# EDF1 (Endothelial differentiation related factor 1), Macaca fascicularis

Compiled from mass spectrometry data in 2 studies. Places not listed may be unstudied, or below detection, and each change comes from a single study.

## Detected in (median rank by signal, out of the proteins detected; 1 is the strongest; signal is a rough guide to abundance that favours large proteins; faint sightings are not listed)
- spinal cord: rank 1600 of 5200 (1 study)
- cerebral cortex: rank 2000 of 5300 (1 study)
- liver: rank 3000 of 4300 (1 study)